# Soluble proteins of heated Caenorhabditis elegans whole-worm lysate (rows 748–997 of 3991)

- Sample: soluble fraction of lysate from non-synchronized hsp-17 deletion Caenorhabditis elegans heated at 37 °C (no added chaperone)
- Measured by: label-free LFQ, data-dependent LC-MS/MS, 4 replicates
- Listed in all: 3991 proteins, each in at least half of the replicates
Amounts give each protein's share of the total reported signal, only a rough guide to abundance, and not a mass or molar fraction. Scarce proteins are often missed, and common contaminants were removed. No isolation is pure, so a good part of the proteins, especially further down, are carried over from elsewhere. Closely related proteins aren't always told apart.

rank	symbol	protein id	protein	amount (%)
748	lsm-5	O18694	U6 snRNA-associated Sm-like protein LSm5	0.019
749	mag-1	P49029	Protein mago nashi homolog	0.019
750	cars-1	A0A061ACL3	Cysteinyl-tRNA synthetase	0.019
751	C28H8.3	Q09475	Uncharacterized helicase C28H8.3	0.019
752	CELE_H03A11.2	G5EFE3	NLPC_P60 domain-containing protein	0.019
753	clec-61	Q23565	C-type LECtin	0.019
754	ech-5	O45106	Enoyl-CoA Hydratase	0.019
755	klc-2	P46822	Kinesin light chain	0.019
756	cpn-4	O44727	Calponin-homology (CH) domain-containing protein	0.019
757	nol-56	Q21276	Nucleolar protein 56	0.019
758	epn-1	Q9BI72	ENTH domain-containing protein	0.019
759	ril-1	O17694	RNAi-Induced Longevity	0.019
760	CELE_F48E3.4	Q9GPA1	Peptidase S1 domain-containing protein	0.019
761	rpt-1	Q18787	26S proteasome regulatory subunit 7	0.019
762	hxk-3	Q9N4A5	Phosphotransferase	0.019
763	glh-1	P34689	ATP-dependent RNA helicase glh-1	0.019
764	acs-2	O18693	Fatty Acid CoA Synthetase family	0.019
765	dyn-1	Q9U9I9	Dynamin GTPase	0.019
766	amph-1	Q21004	AMPHiphysin homolog	0.019
767	rpn-13	Q09289	Proteasomal ubiquitin receptor ADRM1 homolog	0.019
768	ZK632.9	P34654	Uncharacterized protein ZK632.9	0.019
769	CELE_Y71H10B.1	Q9TZC8	Cytosolic purine 5'-nucleotidase	0.019
770	rab-11.1	O01803	Ras-related protein rab-11.1	0.019
771	klo-1	Q18758	KLOtho (Mammalian aging-associated protein) homolog	0.019
772	B0228.7	Q09438	S-methyl-5'-thioadenosine phosphorylase	0.019
773	lbp-7	O02323	Fatty acid-binding protein homolog 7	0.019
774	tiar-1	Q95QV8	Cytotoxic granule-associated RNA binding protein tiar-1	0.018
775	CELE_F08F8.7	Q95ZW2	Ribulose-phosphate 3-epimerase	0.018
776	CELE_Y69E1A.5	Q9XW37	Phosphatidylethanolamine-binding protein	0.018
777	F26H9.5	P91856	Probable phosphoserine aminotransferase	0.018
778	CELE_R102.2	Q21888	DUF4440 domain-containing protein	0.018
779	elb-1	G5ECR7	ELongin B	0.018
780	pfkb-1.1	Q9N590	6-phosphofructo-2-kinase	0.018
781	snr-4	Q18786	Probable small nuclear ribonucleoprotein Sm D2	0.018
782	rpn-7	Q20585	26S proteasome non-ATPase regulatory subunit 6	0.018
783	npl-4.1	H2KYU6	Nuclear protein localization protein 4 homolog 1	0.018
784	csq-1	Q20203	Calsequestrin	0.018
785	snrp-200	Q9U2G0	U5 small nuclear ribonucleoprotein 200 kDa helicase	0.018
786	apb-1	Q9N4F3	AP complex subunit beta	0.018
787	CELE_K08D12.3	Q966I7	CCHC-type domain-containing protein	0.018
788	CELE_T24H7.2	Q22758	Hypoxia up-regulated protein 1	0.018
789	gcs-1	Q20117	Glutamate--cysteine ligase	0.018
790	Y54F10AM.8	Q9BL07	Putative phospholipase B-like 3	0.018
791	Y57G11C.3	O18229	Putative 6-phosphogluconolactonase	0.018
792	Y51H4A.7	Q9NAE2	Probable urocanate hydratase	0.018
793	rpn-6.1	Q20938	Probable 26S proteasome regulatory subunit rpn-6.1	0.018
794	arx-1	Q9N4I0	Actin-related protein 3	0.018
795	tni-4	O44572	Troponin I 4	0.018
796	cpt-2	G5ECS9	Calponin-homology (CH) domain-containing protein	0.018
797	rpl-38	O17570	Large ribosomal subunit protein eL38	0.018
798	ehs-1	Q9BIF4	EHS-1	0.018
799	dlc-1	Q22799	Dynein light chain 1, cytoplasmic	0.018
800	tax-6	Q0G819	Serine/threonine-protein phosphatase 2B catalytic subunit	0.018
801	haly-1	Q20502	Histidine ammonia-lyase	0.018
802	acly-2	P90731	ATP-citrate synthase	0.018
803	prp-8	P34369	Pre-mRNA-splicing factor 8 homolog	0.017
804	inos-1	G5ED01	Inositol-3-phosphate synthase	0.017
805	ufm-1	P34661	Ubiquitin-fold modifier 1	0.017
806	ima-3	Q19969	Importin subunit alpha-3	0.017
807	paic-1	Q10457	Probable multifunctional protein ADE2	0.017
808	hrpk-1	P91277	Heterogeneous nuclear ribonucleoprotein K homolog	0.017
809	nkb-1	Q93235	Sodium/potassium-transporting ATPase subunit beta-1	0.017
810	aprt-1	P91455	Adenine phosphoribosyltransferase	0.017
811	djr-1.1	P90994	Glutathione-independent glyoxalase DJR-1.1	0.017
812	iffb-1	G5EGT7	Eukaryotic translation initiation factor 5B	0.017
813	ctps-1	G5EC98	CTP synthase	0.017
814	atn-1	Q23158	Alpha-actinin, sarcomeric	0.017
815	Y53F4B.39	Q95Q18	Beta-lactamase-like protein 2 homolog	0.017
816	eel-1	Q9GUP2	HECT-type E3 ubiquitin transferase	0.017
817	ZK550.6	O62515	Probable phytanoyl-CoA dioxygenase	0.017
818	bet-1	Q95Y80	Bromodomain-containing protein bet-1	0.017
819	CELE_R04F11.2	Q21732	ATP synthase subunit e, mitochondrial	0.017
820	mca-3	Q95XP6	Calcium-transporting ATPase	0.017
821	hda-1	O17695	Histone deacetylase 1	0.017
822	spe-5	Q9N5A0	V-type proton ATPase subunit B 2	0.017
823	eif-3.l	A0A1N7SYP6	Eukaryotic translation initiation factor 3 subunit L	0.017
824	eif-3.H	O01974	Eukaryotic translation initiation factor 3 subunit H	0.017
825	erp-44.1	G5EFF8	Thioredoxin domain-containing protein	0.017
826	pycr-1	Q21544	Pyrroline-5-carboxylate reductase	0.017
827	eftu-2	Q23463	Tr-type G domain-containing protein	0.017
828	C49C3.4	Q9XUF9	EGF-like domain-containing protein	0.017
829	lsm-7	Q23543	Sm domain-containing protein	0.017
830	rpl-37.2	P49622	Large ribosomal subunit protein eL37	0.017
831	C01B10.3	Q17543	Endonuclease/exonuclease/phosphatase family protein	0.017
832	cope-1	O62246	Coatomer subunit epsilon	0.017
833	cpz-2	P92005	Cathepsin X	0.016
834	mars-1	Q20970	Methionine--tRNA ligase, cytoplasmic	0.016
835	F09E5.8	P52057	Pyridoxal phosphate homeostasis protein	0.016
836	CELE_T04A11.1	G5EG50	Phenazine biosynthesis-like domain-containing protein	0.016
837	arp-1	Q9NA98	Actin-Related Proteins	0.016
838	CELE_F21D5.1	Q19680	Phosphoacetylglucosamine mutase	0.016
839	cpn-1	G5EFB5	CPN-1	0.016
840	nuo-1	Q17880	NADH dehydrogenase [ubiquinone] flavoprotein 1, mitochondrial	0.016
841	szy-2	Q9N537	Suppressor of ZYg-1	0.016
842	lars-1	Q09996	Leucine--tRNA ligase	0.016
843	let-418	G5EBZ4	Protein let-418	0.016
844	C29F5.1	Q18310	START domain-containing protein	0.016
845	ivd-1	G5EEH6	Butyryl-CoA dehydrogenase	0.016
846	alh-10	Q18822	Aldedh domain-containing protein	0.016
847	trx-4	Q9TXY8	Thioredoxin	0.016
848	grl-20	O61832	Ground-like domain-containing protein	0.016
849	glrx-3	H2KZJ5	Glutaredoxin 3	0.016
850	tbcb-1	Q20728	Tubulin-specific chaperone B	0.016
851	rbm-3.1	O45712	RRM domain-containing protein	0.016
852	CELE_ZK1307.8	G5EC87	Glucosidase 2 subunit beta	0.016
853	gss-1	Q21549	Glutathione synthetase	0.016
854	gcn-1	B3CJ34	TOG domain-containing protein	0.016
855	nkb-3	Q9XUY5	Probable sodium/potassium-transporting ATPase subunit beta-3	0.016
856	sqv-4	Q19905	UDP-glucose 6-dehydrogenase	0.016
857	nsun-2	Q9BL15	tRNA (cytosine(34)-C(5))-methyltransferase	0.016
858	F10G2.1	Q22957	UPF0376 protein F10G2.1	0.016
859	gyg-2	O45819	GlYcoGenin like	0.016
860	wars-1	G5EDY2	Tryptophanyl-tRNA synthetase	0.015
861	gale-1	Q564Q1	UDP-glucose 4-epimerase	0.015
862	CELE_F20D6.11	Q19655	Rieske domain-containing protein	0.015
863	ruvb-1	O17607	RuvB-like 1	0.015
864	CELE_F25E2.2	G4SF79	Abnormal cell migration protein 18-like fibronectin type I domain-containing protein	0.015
865	ttr-41	Q86NH9	TransThyretin-Related family domain	0.015
866	eif-3.C	O02328	Eukaryotic translation initiation factor 3 subunit C	0.015
867	eif-2alpha	Q9BKU3	Eukaryotic translation initiation factor 2 subunit 1	0.015
868	lmp-1	Q11117	LAMP family protein lmp-1	0.015
869	dhs-19	Q22392	DeHydrogenases, Short chain	0.015
870	CELE_D1054.10	Q18943	DUF1525 domain-containing protein	0.015
871	ttr-17	Q9XWL1	TransThyretin-Related family domain	0.015
872	srrt-1	Q966L5	Serrate RNA effector molecule homolog	0.015
873	vit-1	P55155	Vitellogenin-1	0.015
874	deb-1	P19826	Vinculin	0.015
875	ubh-4	Q09444	Ubiquitin carboxyl-terminal hydrolase ubh-4	0.015
876	unc-15	P10567	Paramyosin	0.015
877	T26C12.1	O61856	2-hydroxyacyl-CoA lyase 2	0.015
878	lsm-3	Q9U1W8	U6 snRNA-associated Sm-like protein LSm3	0.015
879	sup-26	D5MCQ1	SUPpressor	0.015
880	lcmt-1	P46554	Leucine carboxyl methyltransferase 1	0.015
881	CELE_Y69E1A.2	Q9XW38	Nematode Specific Peptide family	0.015
882	guk-1	A5HU98	Guanylate kinase	0.015
883	cuc-1	G5EE41	Copper chaperone	0.015
884	pph-5	Q9NES8	Serine/threonine-protein phosphatase 5	0.015
885	ebp-1	Q9GRZ1	Microtubule End Binding Protein	0.015
886	CELE_F44E5.4	G5ECU5	Heat shock protein 70	0.015
887	lin-40	Q86S28	DIOX_N domain-containing protein	0.015
888	snr-6	Q9XTU6	Probable small nuclear ribonucleoprotein E	0.015
889	sds-22	P45969	Protein phosphatase 1 regulatory subunit SDS22 homolog	0.015
890	nud-1	G5EE74	CS domain-containing protein	0.015
891	dnc-2	Q09248	Probable dynactin subunit 2	0.015
892	cox-6b	Q9BL34	Cytochrome OXidase assembly protein	0.015
893	CELE_F42C5.9	Q20329	PH domain-containing protein	0.015
894	gcsh-2	Q20634	Glycine cleavage system H protein	0.014
895	CELE_F44E5.1	Q9XU97	ATP synthase subunit e, mitochondrial	0.014
896	itsn-1	Q9U2T9	ITSN (Intersectin) family	0.014
897	clik-1	Q23050	CaLponIn-liKe proteins	0.014
898	hcf-1	G5EC23	Host cell factor homolog hcf-1	0.014
899	ppk-2	Q9BL73	PIPK domain-containing protein	0.014
900	spr-2	Q18240	Suppressor of presenilin-2	0.014
901	lec-3	Q09581	32 kDa beta-galactoside-binding lectin lec-3	0.014
902	tcc-1	Q9GRZ9	Transmembrane and Coiled-Coil protein	0.014
903	cif-1	Q94261	COP9/Signalosome and eIF3 complex-shared subunit 1	0.014
904	CELE_Y71G12B.10	Q95XN1	Hydroxymethylglutaryl-CoA lyase	0.014
905	cyc-1	Q18853	Cytochrome c domain-containing protein	0.014
906	mtch-1	H2KYJ5	MiTochondrial Carrier Homolog	0.014
907	gsk-3	Q9U2Q9	Glycogen synthase kinase-3	0.014
908	C42D4.1	Q18577	DUF148 domain-containing protein	0.014
909	mlc-5	Q9XVI9	Myosin-2 essential light chain	0.014
910	ned-8	Q93725	Ubiquitin-like protein NEDD8	0.014
911	msd-2	G5EEJ7	MSP domain-containing protein	0.014
912	CELE_R151.2	Q9BI73	Ribose-phosphate diphosphokinase	0.014
913	rsp-3	Q9NEW6	Probable splicing factor, arginine/serine-rich 3	0.014
914	ufd-3	G5EES6	Ubiquitin fusion degradation protein 3 homolog	0.014
915	kdp-1	Q95PZ1	KASH (Klarsicht/ANC-1/Syne Homology) Domain Protein	0.014
916	CELE_T28F4.5	Q22850	Mammalian cell Death Associated Protein related	0.014
917	teg-4	O44985	CPSF_A domain-containing protein	0.014
918	rpa-1	Q19537	Probable replication factor A 73 kDa subunit	0.014
919	dao-3	Q21285	Methenyltetrahydrofolate cyclohydrolase	0.014
920	arx-2	P53489	Actin-related protein 2	0.014
921	acs-17	Q18660	Fatty Acid CoA Synthetase family	0.014
922	yop-1	Q9N4G8	Receptor expression-enhancing protein	0.014
923	C41G7.9	B3WFW9	TspO/MBR family protein	0.014
924	T24H10.1	P52652	Putative transcription elongation factor S-II	0.014
925	larp-1	D5MCN2	La-related protein 1	0.014
926	fars-1	Q9GYS8	Phenylalanine--tRNA ligase	0.014
927	rskn-2	Q18846	Putative ribosomal protein S6 kinase alpha-2	0.014
928	rpl-11.1	Q94300	Large ribosomal subunit protein uL5A	0.014
929	smc-3	B2FDA8	Structural maintenance of chromosomes protein 3	0.013
930	noah-1	H2KZ73	NOmpA Homolog (Drosophila nompA: no mechanoreceptor potential A)	0.013
931	CELE_Y47G6A.21	Q9BL81	DeHydrogenases, Short chain	0.013
932	CELE_R08E3.1	Q7Z1P7	EGF-like domain-containing protein	0.013
933	abcf-1	Q19554	ABC transporter, class F	0.013
934	umps-1	G5EDZ2	Uridine 5'-monophosphate synthase	0.013
935	dhs-25	Q19246	DeHydrogenases, Short chain	0.013
936	trap-4	Q9U238	Signal sequence receptor subunit delta	0.013
937	manf-1	Q9N3B0	Mesencephalic astrocyte-derived neurotrophic factor homolog	0.013
938	gut-2	P92022	U6 snRNA-associated Sm-like protein LSm2	0.013
939	CELE_K02F3.9	Q21151	DUF148 domain-containing protein	0.013
940	ruvb-2	Q9GZH2	RuvB-like 2	0.013
941	ribo-1	Q9GZH4	Dolichyl-diphosphooligosaccharide--protein glycosyltransferase subunit 1	0.013
942	spp-5	Q86FL8	Saposin B-type domain-containing protein	0.013
943	srpa-72	P91240	Signal recognition particle subunit SRP72	0.013
944	CELE_T27E9.2	O45864	Cytochrome b-c1 complex subunit 6	0.013
945	kin-3	P18334	Casein kinase II subunit alpha	0.013
946	txdc-12.1	Q9NA78	Thioredoxin domain-containing protein	0.013
947	ucr-2.2	Q22370	Ubiquinol-Cytochrome c oxidoReductase complex	0.013
948	arx-4	Q8WTM6	Probable actin-related protein 2/3 complex subunit 2	0.013
949	tnt-2	Q7Z072	TropoNin T	0.013
950	noah-2	Q9XUE5	NOmpA Homolog (Drosophila nompA: no mechanoreceptor potential A)	0.013
951	gfi-1	Q94246	GEI-4 (Four) Interacting protein	0.013
952	cpr-4	P43508	Cathepsin B-like cysteine proteinase 4	0.013
953	decr-1.1	Q93761	Uncharacterized oxidoreductase F53C11.3	0.013
954	exos-2	Q95XD0	Exosome complex component RRP4 homolog	0.013
955	CELE_Y32F6A.5	G5EDP0	Retinoid-inducible serine carboxypeptidase	0.013
956	sar-1	Q23445	Small COPII coat GTPase SAR1	0.013
957	zig-7	O44730	Zwei Ig domain protein zig-7	0.013
958	CELE_D1022.4	Q18926	DLH domain-containing protein	0.013
959	C32E8.9	P91130	Ethylmalonyl-CoA decarboxylase	0.013
960	hmg-1.2	Q09390	High mobility group protein 1.2	0.013
961	CELE_M57.2	Q9TYY0	Geranylgeranyl transferase type-2 subunit alpha	0.013
962	car-1	Q9XW17	Protein LSM14 homolog car-1	0.013
963	swsn-4	G5EF53	SWI/SNF chromatin remodeling complex core catalytic subunit swsn-4	0.013
964	elc-1	Q9BKS1	Elongin-C	0.013
965	CELE_Y56A3A.19	Q9U241	Acyl carrier protein	0.013
966	scl-2	Q20603	SCP domain-containing protein	0.013
967	sur-6	G5EDR3	Serine/threonine-protein phosphatase 2A regulatory subunit sur-6	0.013
968	CELE_Y53G8AR.6	Q9N3G0	SAP domain-containing protein	0.013
969	idhg-2	Q95YD8	Isocitrate dehydrogenase	0.013
970	myo-5	Q21000	MYOsin heavy chain structural genes	0.013
971	pfd-5	Q21993	Probable prefoldin subunit 5	0.013
972	hsp-16.2	P06582	Heat shock protein hsp-16.2	0.013
973	tsfm-1	Q20819	Elongation factor Ts, mitochondrial	0.013
974	glod-4	Q09253	Glyoxalase 1	0.013
975	rpb-2	Q10578	DNA-directed RNA polymerase II subunit RPB2	0.012
976	nck-1	Q95PW9	NCK (Non-Catalytic region of tyrosine Kinase) adaptor protein family	0.012
977	mpst-3	Q9XTW9	Sulfurtransferase	0.012
978	C39E9.8	Q7JLS6	DUF19 domain-containing protein	0.012
979	imph-1	Q6A582	IMP Homolog	0.012
980	lec-8	Q09610	Probable galaptin lec-8	0.012
981	heh-1	O17271	Putative protein heh-1	0.012
982	CELE_F53F4.13	Q20724	Minor capsid protein	0.012
983	T03F6.3	Q9XVJ2	Glucosamine-6-phosphate deaminase	0.012
984	cap-2	P34686	F-actin-capping protein subunit beta	0.012
985	CELE_T03F1.11	P91423	EF-hand domain-containing protein	0.012
986	nrfl-1	G5EDM4	Na(+)/H(+) exchange regulatory cofactor-like protein nrfl-1	0.012
987	dhp-2	Q18677	Dihydropyrimidinase 2	0.012
988	gpdh-3	P90795	Probable glycerol-3-phosphate dehydrogenase, mitochondrial	0.012
989	dnj-12	O45502	DNaJ domain (Prokaryotic heat shock protein)	0.012
990	asna-1	P30632	ATPase asna-1	0.012
991	dsc-4	G5ECG7	Microsomal triglyceride transfer protein homolog	0.012
992	ama-1	P16356	DNA-directed RNA polymerase II subunit RPB1	0.012
993	CELE_F56D5.6	Q20881	FK506-binding protein 5-like	0.012
994	snx-3	Q9XW41	PX domain-containing protein	0.012
995	C04F12.1	Q9XVF1	Piwi domain-containing protein	0.012
996	nfs-1	O61741	Cysteine desulfurase, mitochondrial	0.012
997	yars-1	G5ED95	Tyrosine--tRNA ligase	0.012